Oryza sativa RCS3 (Cysteine synthase)

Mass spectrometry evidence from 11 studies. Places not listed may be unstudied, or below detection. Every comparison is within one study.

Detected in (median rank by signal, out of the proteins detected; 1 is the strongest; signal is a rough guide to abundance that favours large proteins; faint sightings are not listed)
- shoot (Oryza sativa with Rhizoctonia solani) [rank 370 of 4300 (1 study)]
- shoot [rank 390 of 4300 (1 study)]
- leaf (Oryza sativa with Magnaporthe oryzae) [rank 350 of 2300 (1 study)]
- cultured cells [rank 340 of 1900 (1 study)]
- leaf [rank 830 of 4500 (6 studies, 180 to 1600)]
- seedling [rank 820 of 4200 (1 study)]
- anther [rank 1100 of 1700 (1 study)]

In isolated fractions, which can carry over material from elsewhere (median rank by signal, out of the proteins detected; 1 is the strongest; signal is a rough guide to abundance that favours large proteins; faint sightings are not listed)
- leaf, plasma membrane [rank 610 of 2000 (1 study)]

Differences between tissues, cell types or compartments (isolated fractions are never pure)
- seed vs leaf [Oryza sativa]: 5.2× lower (n=3)